## Glycine max DJ-1/PfpI domain-containing protein (LOC100807226)

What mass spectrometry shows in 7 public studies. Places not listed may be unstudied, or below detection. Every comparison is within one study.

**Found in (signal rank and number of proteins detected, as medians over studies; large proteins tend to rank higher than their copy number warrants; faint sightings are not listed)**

- alternative protein food — no. 370 of 4300 (1 study)
- seed — no. 340 of 3500 (1 study)
- radicle — no. 360 of 3100 (1 study)
- miso (microbial community with Glycine max) — no. 270 of 1200 (1 study)
- tofu — no. 290 of 1300 (1 study)
- leaf — no. 730 of 4500 (2 studies, 640 to 820)
- root — no. 1000 of 5500 (1 study)